Title: Pseudomonas aeruginosa gpFII, Putative phage tail tube protein [A0A0H2ZL04]

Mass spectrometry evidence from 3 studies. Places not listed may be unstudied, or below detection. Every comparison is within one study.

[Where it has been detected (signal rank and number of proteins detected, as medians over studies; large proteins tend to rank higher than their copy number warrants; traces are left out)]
* pellicle biofilm	rank 760 of 1800 (1 study)
* cultured cells	rank 1400 of 2400 (2 studies, 1400 to 1500)

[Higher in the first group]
* Pseudomonas aeruginosa UCBPP-PA14 cells in MOPS minimal medium; nutrient-replete growth vs 48 h nitrogen starvation: 19x (n=4)